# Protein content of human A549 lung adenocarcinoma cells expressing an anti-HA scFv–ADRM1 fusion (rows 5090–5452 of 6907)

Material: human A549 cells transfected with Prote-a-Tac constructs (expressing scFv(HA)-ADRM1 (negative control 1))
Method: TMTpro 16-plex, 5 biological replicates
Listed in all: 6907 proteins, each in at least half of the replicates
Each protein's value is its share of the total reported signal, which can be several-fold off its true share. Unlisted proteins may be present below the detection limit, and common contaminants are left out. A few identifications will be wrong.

Gene	Name	Abundance (ppm)
BORCS6	BLOC-1-related complex subunit 6	20
LAMTOR2	Ragulator complex protein LAMTOR2	20
SFXN4	Sideroflexin-4	20
ARIH2	E3 ubiquitin-protein ligase ARIH2	20
KEAP1	Kelch-like ECH-associated protein 1	20
RPS19BP1	Active regulator of SIRT1	20
MPV17	Mitochondrial inner membrane protein Mpv17	20
CIAO2A	Cytosolic iron-sulfur assembly component 2A	20
RPP25L	Ribonuclease P protein subunit p25-like protein	20
BET1	BET1 homolog	20
CLUAP1	Clusterin-associated protein 1	20
RNASEH2C	Ribonuclease H2 subunit C	20
PUS10	tRNA pseudouridine synthase Pus10	20
BET1L	BET1-like protein	20
MAPKAP1	Target of rapamycin complex 2 subunit MAPKAP1	20
TXNRD2	Thioredoxin reductase 2, mitochondrial	20
RP2	Protein XRP2	20
RRAGA	Ras-related GTP-binding protein A	20
PIH1D1	PIH1 domain-containing protein 1	20
MYL6B	Myosin light chain 6B	20
MAFK	Transcription factor MafK	20
HEXIM2	Protein HEXIM2	20
PARL	Presenilin-associated rhomboid-like protein, mitochondrial	20
RTKN	Rhotekin	20
POLB	DNA polymerase beta	20
MIEF1	Mitochondrial ribosome and complex I assembly factor AltMIEF1	20
SLC30A7	Zinc transporter 7	20
UROD	Uroporphyrinogen decarboxylase	20
TBCEL	Tubulin-specific chaperone cofactor E-like protein	20
ALG11	GDP-Man:Man(3)GlcNAc(2)-PP-Dol alpha-1,2-mannosyltransferase	20
ZGPAT	Zinc finger CCCH-type with G patch domain-containing protein	20
RAB27A	Ras-related protein Rab-27A	20
SDF2	Stromal cell-derived factor 2	20
CENPE	Centromere-associated protein E	20
SLC22A3	Solute carrier family 22 member 3	20
RBSN	Rabenosyn-5	20
RALGAPA2	Ral GTPase-activating protein subunit alpha-2	20
TAMM41	Phosphatidate cytidylyltransferase, mitochondrial	20
CDC34	Ubiquitin-conjugating enzyme E2 R1	20
OBSL1	Obscurin-like protein 1	20
OPA3	Optic atrophy 3 protein	20
TBC1D20	TBC1 domain family member 20	20
ZFTRAF1	Zinc finger TRAF-type-containing protein 1	20
MED29	Mediator of RNA polymerase II transcription subunit 29	20
MIS12	Protein MIS12 homolog	20
FAM234A	Protein FAM234A	20
STEEP1	STING ER exit protein	20
NEMP1	Nuclear envelope integral membrane protein 1	20
NDUFAF5	Arginine-hydroxylase NDUFAF5, mitochondrial	20
C11orf68	UPF0696 protein C11orf68	20
CCDC117	Coiled-coil domain-containing protein 117	20
TMEM135	Transmembrane protein 135	20
HDDC3	Guanosine-3',5'-bis(diphosphate) 3'-pyrophosphohydrolase MESH1	20
CST3	Cystatin-C	20
CYBA	Cytochrome b-245 light chain	20
RTTN	Rotatin	20
DHRSX	Polyprenol dehydrogenase	20
ARL6	ADP-ribosylation factor-like protein 6	20
ANKRD13A	Ankyrin repeat domain-containing protein 13A	20
EP300	Histone acetyltransferase p300	20
STX3	Syntaxin-3	20
PTCD2	Pentatricopeptide repeat-containing protein 2, mitochondrial	20
PPIC	Peptidyl-prolyl cis-trans isomerase C	20
ARMCX3	Armadillo repeat-containing X-linked protein 3	20
MRPL32	Large ribosomal subunit protein bL32m	20
BRAP	BRCA1-associated protein	20
TRIM4	E3 ubiquitin-protein ligase TRIM4	20
PIKFYVE	1-phosphatidylinositol 3-phosphate 5-kinase	20
ZFYVE26	Zinc finger FYVE domain-containing protein 26	20
USP48	Ubiquitin carboxyl-terminal hydrolase 48	20
HECTD4	Probable E3 ubiquitin-protein ligase HECTD4	20
DNAJC17	DnaJ homolog subfamily C member 17	20
RSRC1	Serine/Arginine-related protein 53	20
MAP3K7	Mitogen-activated protein kinase kinase kinase 7	20
JMJD1C	Probable JmjC domain-containing histone demethylation protein 2C	20
WDFY3	WD repeat and FYVE domain-containing protein 3	20
DYNC2I1	Cytoplasmic dynein 2 intermediate chain 1	20
HRAS	GTPase HRas	19
CHCHD4	Mitochondrial intermembrane space import and assembly protein 40	19
DUS1L	tRNA-dihydrouridine(16/17) synthase [NAD(P)(+)]-like	19
RAP1GAP	Rap1 GTPase-activating protein 1	19
TMEM179B	Transmembrane protein 179B	19
DYNC2LI1	Cytoplasmic dynein 2 light intermediate chain 1	19
SPNS1	Protein spinster homolog 1	19
POP4	Ribonuclease P protein subunit p29	19
DMAC2L	ATP synthase subunit s, mitochondrial	19
UGT1A9	UDP-glucuronosyltransferase 1A9	19
AP1S2	AP-1 complex subunit sigma-2	19
ZNF143	Zinc finger protein 143	19
MUL1	Mitochondrial ubiquitin ligase activator of NFKB 1	19
VKORC1	Vitamin K epoxide reductase complex subunit 1	19
PPOX	Protoporphyrinogen oxidase	19
CTBP1	C-terminal-binding protein 1	19
CUEDC1	CUE domain-containing protein 1	19
PPP2R3A	Serine/threonine-protein phosphatase 2A regulatory subunit B'' subunit alpha	19
TUBGCP4	Gamma-tubulin complex component 4	19
PPP1R37	Protein phosphatase 1 regulatory subunit 37	19
TAF3	Transcription initiation factor TFIID subunit 3	19
PKD2	Polycystin-2	19
LMF1	Lipase maturation factor 1	19
TSR2	Pre-rRNA-processing protein TSR2 homolog	19
SNX33	Sorting nexin-33	19
NKAP	NF-kappa-B-activating protein	19
TTC28	Tetratricopeptide repeat protein 28	19
DMXL1	DmX-like protein 1	19
MOB2	MOB kinase activator 2	19
ELL	RNA polymerase II elongation factor ELL	19
ZNF830	Zinc finger protein 830	19
ZFX	Zinc finger X-chromosomal protein	19
XYLT2	Xylosyltransferase 2	19
SLC39A14	Metal cation symporter ZIP14	19
CCDC127	Coiled-coil domain-containing protein 127	19
EOGT	EGF domain-specific O-linked N-acetylglucosamine transferase	19
IBA57	Iron-sulfur cluster assembly factor IBA57, mitochondrial	19
ALG6	Dolichyl pyrophosphate Man9GlcNAc2 alpha-1,3-glucosyltransferase	19
C3	Complement C3	19
RREB1	Ras-responsive element-binding protein 1	19
ATG2A	Autophagy-related protein 2 homolog A	19
CDCA3	Cell division cycle-associated protein 3	19
UBL7	Ubiquitin-like protein 7	19
RIOX1	Ribosomal oxygenase 1	19
NEU1	Sialidase-1	19
FHL3	Four and a half LIM domains protein 3	19
CTU1	Cytoplasmic tRNA 2-thiolation protein 1	19
MICU2	Calcium uptake protein 2, mitochondrial	19
ABCB1	ATP-dependent translocase ABCB1	19
MOCOS	Molybdenum cofactor sulfurase	19
HAUS2	HAUS augmin-like complex subunit 2	19
MRPL53	Large ribosomal subunit protein mL53	19
CAMLG	Guided entry of tail-anchored proteins factor CAMLG	19
TXNL4A	Thioredoxin-like protein 4A	19
PLPP2	Phospholipid phosphatase 2	19
KBTBD2	Kelch repeat and BTB domain-containing protein 2	19
RAD51C	DNA repair protein RAD51 homolog 3	19
AMZ2	Archaemetzincin-2	19
SLC35A1	CMP-sialic acid transporter	19
TNPO2	Transportin-2	19
AZI2	5-azacytidine-induced protein 2	19
C11orf54	Ester hydrolase C11orf54	19
ZFAND6	AN1-type zinc finger protein 6	19
TRPT1	tRNA 2'-phosphotransferase 1	19
ARNT	Aryl hydrocarbon receptor nuclear translocator	19
MTF2	Metal-response element-binding transcription factor 2	19
IFT88	Intraflagellar transport protein 88 homolog	19
FASTKD1	FAST kinase domain-containing protein 1, mitochondrial	19
MTMR9	Myotubularin-related protein 9	19
TCEAL1	Transcription elongation factor A protein-like 1	18
SAP130	Histone deacetylase complex subunit SAP130	18
FBLIM1	Filamin-binding LIM protein 1	18
KDM6A	Lysine-specific demethylase 6A	18
RIN3	Ras and Rab interactor 3	18
PIP4P1	Type 1 phosphatidylinositol 4,5-bisphosphate 4-phosphatase	18
GEMIN8	Gem-associated protein 8	18
CPEB2	Cytoplasmic polyadenylation element-binding protein 2	18
ZCRB1	Zinc finger CCHC-type and RNA-binding motif-containing protein 1	18
TARBP1	tRNA (guanosine(18)-2'-O)-methyltransferase TARBP1	18
SUFU	Suppressor of fused homolog	18
EYA3	Protein phosphatase EYA3	18
NUDT16	U8 snoRNA-decapping enzyme	18
GZF1	GDNF-inducible zinc finger protein 1	18
GPSM1	G-protein-signaling modulator 1	18
AJUBA	LIM domain-containing protein ajuba	18
ADCY9	Adenylate cyclase type 9	18
C3orf33	Protein C3orf33	18
UGGT2	UDP-glucose:glycoprotein glucosyltransferase 2	18
NOL12	Nucleolar protein 12	18
ERBB2	Receptor tyrosine-protein kinase erbB-2	18
RELL1	RELT-like protein 1	18
WDR37	WD repeat-containing protein 37	18
ACD	Adrenocortical dysplasia protein homolog	18
SGF29	SAGA-associated factor 29	18
BAG4	BAG family molecular chaperone regulator 4	18
CPSF4	Cleavage and polyadenylation specificity factor subunit 4	18
MMGT1	ER membrane protein complex subunit 5	18
UXT	Protein UXT	18
TGS1	Trimethylguanosine synthase	18
HNF1A	Hepatocyte nuclear factor 1-alpha	18
MICAL1	[F-actin]-monooxygenase MICAL1	18
FEM1B	Protein fem-1 homolog B	18
SLBP	Histone RNA hairpin-binding protein	18
OSBPL10	Oxysterol-binding protein-related protein 10	18
MB21D2	Nucleotidyltransferase MB21D2	18
TIPIN	TIMELESS-interacting protein	18
TOP3B	DNA topoisomerase 3-beta-1	18
SMDT1	Essential MCU regulator, mitochondrial	18
KHNYN	Protein KHNYN	18
DOHH	Deoxyhypusine hydroxylase	18
RETREG3	Reticulophagy regulator 3	18
ASDURF	ASNSD1 upstream open reading frame protein	18
DCP1B	mRNA-decapping enzyme 1B	18
BBS4	BBSome complex member BBS4	18
MFSD1	Lysosomal dipeptide transporter MFSD1	18
UVRAG	UV radiation resistance-associated gene protein	18
SMG7	Nonsense-mediated mRNA decay factor SMG7	18
RAPGEF2	Rap guanine nucleotide exchange factor 2	18
YIPF5	Protein YIPF5	18
PSMG3	Proteasome assembly chaperone 3	18
SNX18	Sorting nexin-18	18
FAM210A	Protein FAM210A	18
PLEKHA3	Pleckstrin homology domain-containing family A member 3	18
MCUR1	Mitochondrial calcium uniporter regulator 1	18
UTP23	rRNA-processing protein UTP23 homolog	18
POC5	Centrosomal protein POC5	18
ASPM	Abnormal spindle-like microcephaly-associated protein	18
ZFYVE27	Protrudin	18
GTPBP6	Putative GTP-binding protein 6	18
NUBP1	Cytosolic Fe-S cluster assembly factor NUBP1	18
NUDT12	NAD-capped RNA hydrolase NUDT12	18
ATP6V0C	V-type proton ATPase 16 kDa proteolipid subunit c	18
RAB6B	Ras-related protein Rab-6B	18
PCNT	Pericentrin	18
CDK16	Cyclin-dependent kinase 16	18
SRR	Serine racemase	18
C3orf38	Uncharacterized protein C3orf38	18
RUFY2	RUN and FYVE domain-containing protein 2	18
GATC	Glutamyl-tRNA(Gln) amidotransferase subunit C, mitochondrial	18
DHRS1	Dehydrogenase/reductase SDR family member 1	18
LSM7	U6 snRNA-associated Sm-like protein LSm7	18
UBXN8	UBX domain-containing protein 8	18
TRAPPC1	Trafficking protein particle complex subunit 1	18
MIB1	E3 ubiquitin-protein ligase MIB1	18
GALNT4	Polypeptide N-acetylgalactosaminyltransferase 4	17
GPALPP1	GPALPP motifs-containing protein 1	17
CIAO1	Probable cytosolic iron-sulfur protein assembly protein CIAO1	17
SP4	Transcription factor Sp4	17
PSMG2	Proteasome assembly chaperone 2	17
SKA2	Spindle and kinetochore-associated protein 2	17
HAUS1	HAUS augmin-like complex subunit 1	17
CDKN1B	Cyclin-dependent kinase inhibitor 1B	17
PDRG1	p53 and DNA damage-regulated protein 1	17
VEZF1	Vascular endothelial zinc finger 1	17
SNTA1	Alpha-1-syntrophin	17
CHD7	Chromodomain-helicase-DNA-binding protein 7	17
ALG9	Alpha-1,2-mannosyltransferase ALG9	17
PHLDA1	Pleckstrin homology-like domain family A member 1	17
LRCH1	Leucine-rich repeat and calponin homology domain-containing protein 1	17
ZNF579	Zinc finger protein 579	17
TSPAN15	Tetraspanin-15	17
PRKCQ	Protein kinase C theta type	17
MORC4	MORC family CW-type zinc finger protein 4	17
ACSM3	Acyl-coenzyme A synthetase ACSM3, mitochondrial	17
C5orf22	UPF0489 protein C5orf22	17
ZFP36L1	mRNA decay activator protein ZFP36L1	17
CKS2	Cyclin-dependent kinases regulatory subunit 2	17
SLFN11	Schlafen family member 11	17
AVEN	Cell death regulator Aven	17
PRR12	Proline-rich protein 12	17
OSTC	Oligosaccharyltransferase complex subunit OSTC	17
NAB2	NGFI-A-binding protein 2	17
INAVA	Innate immunity activator protein	17
ING2	Inhibitor of growth protein 2	17
PLIN2	Perilipin-2	17
SLC35F2	Solute carrier family 35 member F2	17
MAP3K11	Mitogen-activated protein kinase kinase kinase 11	17
DTNBP1	Dysbindin	17
ATAD2B	ATPase family AAA domain-containing protein 2B	17
KHDC4	KH homology domain-containing protein 4	17
EDEM2	ER degradation-enhancing alpha-mannosidase-like protein 2	17
LDLRAP1	Low density lipoprotein receptor adapter protein 1	17
DTD2	D-aminoacyl-tRNA deacylase 2	17
SEMA4C	Semaphorin-4C	17
TMEM87A	Transmembrane protein 87A	17
USP4	Ubiquitin carboxyl-terminal hydrolase 4	17
MAPK7	Mitogen-activated protein kinase 7	17
FUT8	Alpha-(1,6)-fucosyltransferase	17
NOP10	H/ACA ribonucleoprotein complex subunit 3	17
CDCA5	Sororin	17
SEMA4B	Semaphorin-4B	17
ZYG11B	Protein zyg-11 homolog B	17
NMNAT1	Nicotinamide/nicotinic acid mononucleotide adenylyltransferase 1	17
CD276	CD276 antigen	17
ZBTB11	Zinc finger and BTB domain-containing protein 11	17
RFK	Riboflavin kinase	17
BMI1	Polycomb complex protein BMI-1	17
ATP6V0A2	V-type proton ATPase 116 kDa subunit a 2	17
TIMM17A	Mitochondrial import inner membrane translocase subunit Tim17-A	17
ARAP3	Arf-GAP with Rho-GAP domain, ANK repeat and PH domain-containing protein 3	17
BIRC5	Baculoviral IAP repeat-containing protein 5	17
TTC39C	Tetratricopeptide repeat protein 39C	17
ZC3HAV1L	Zinc finger CCCH-type antiviral protein 1-like	17
MZT2B	Mitotic-spindle organizing protein 2B	17
YIPF3	Protein YIPF3	17
ARHGAP27	Rho GTPase-activating protein 27	17
LRRC14	Leucine-rich repeat-containing protein 14	17
MCFD2	Multiple coagulation factor deficiency protein 2	17
LIX1L	LIX1-like protein	17
FXN	Frataxin, mitochondrial	17
MANBAL	Protein MANBAL	17
BIN3	Bridging integrator 3	17
UBXN2B	UBX domain-containing protein 2B	17
C8orf82	UPF0598 protein C8orf82	17
STX10	Syntaxin-10	17
TTC7A	Tetratricopeptide repeat protein 7A	17
SMYD4	Protein-lysine N-methyltransferase SMYD4	17
ZFAND1	AN1-type zinc finger protein 1	17
DHRS11	Dehydrogenase/reductase SDR family member 11	17
MED6	Mediator of RNA polymerase II transcription subunit 6	17
WNK2	Serine/threonine-protein kinase WNK2	17
SLC30A6	Zinc transporter 6	17
GAN	Gigaxonin	17
NCOA2	Nuclear receptor coactivator 2	17
BCKDK	Branched-chain alpha-ketoacid dehydrogenase kinase	17
TEP1	Telomerase protein component 1	17
PLPP3	Phospholipid phosphatase 3	17
AP4S1	AP-4 complex subunit sigma-1	17
ANKS4B	Ankyrin repeat and SAM domain-containing protein 4B	17
FLYWCH2	FLYWCH family member 2	17
COBLL1	Cordon-bleu protein-like 1	17
RMND5A	E3 ubiquitin-protein transferase RMND5A	17
MCCC1	Methylcrotonoyl-CoA carboxylase subunit alpha, mitochondrial	17
MSRB2	Methionine-R-sulfoxide reductase B2, mitochondrial	17
GGNBP2	Gametogenetin-binding protein 2	17
MARCHF6	E3 ubiquitin-protein ligase MARCHF6	17
PPP1R14B	Protein phosphatase 1 regulatory subunit 14B	17
INPP5K	Inositol polyphosphate 5-phosphatase K	17
REEP4	Receptor expression-enhancing protein 4	17
FBXO11	F-box only protein 11	17
MLLT6	Protein AF-17	17
ARK2N	Protein ARK2N	17
PUS7L	Pseudouridylate synthase PUS7L	17
FITM2	Acyl-coenzyme A diphosphatase FITM2	17
POFUT2	GDP-fucose protein O-fucosyltransferase 2	17
RERE	Arginine-glutamic acid dipeptide repeats protein	17
PDCL	Phosducin-like protein	17
WASF1	Actin-binding protein WASF1	17
SYF2	Pre-mRNA-splicing factor SYF2	17
TEX30	Testis-expressed protein 30	17
KBTBD4	Kelch repeat and BTB domain-containing protein 4	17
POLD4	DNA polymerase delta subunit 4	17
BAG1	BAG family molecular chaperone regulator 1	17
PITPNM1	Membrane-associated phosphatidylinositol transfer protein 1	17
HDAC7	Histone deacetylase 7	16
MRPL51	Large ribosomal subunit protein mL51	16
SMYD2	N-lysine methyltransferase SMYD2	16
ASB6	Ankyrin repeat and SOCS box protein 6	16
TANC2	Protein TANC2	16
EPM2AIP1	EPM2A-interacting protein 1	16
ZNF428	Zinc finger protein 428	16
XYLB	Xylulose kinase	16
MCRS1	Microspherule protein 1	16
ANKRD54	Ankyrin repeat domain-containing protein 54	16
SHKBP1	SH3KBP1-binding protein 1	16
ZNF768	Zinc finger protein 768	16
SPIN1	Spindlin-1	16
NKTR	NK-tumor recognition protein	16
FMC1	Protein FMC1 homolog	16
PTPN13	Tyrosine-protein phosphatase non-receptor type 13	16
RUFY3	Protein RUFY3	16
SMIM12	Small integral membrane protein 12	16
FPGT	Fucose-1-phosphate guanylyltransferase	16
ENGASE	Cytosolic endo-beta-N-acetylglucosaminidase	16
DAP	Death-associated protein 1	16
TRIM41	E3 ubiquitin-protein ligase TRIM41	16
NEIL2	Endonuclease 8-like 2	16
MTMR11	Myotubularin-related protein 11	16
TTF1	Transcription termination factor 1	16
EBAG9	Receptor-binding cancer antigen expressed on SiSo cells	16
TGIF1	Homeobox protein TGIF1	16
ADNP2	Activity-dependent neuroprotector homeobox protein 2	16
PRKAG2	5'-AMP-activated protein kinase subunit gamma-2	16
AR	Androgen receptor	16
TMEM177	Transmembrane protein 177	16
NRM	Nurim	16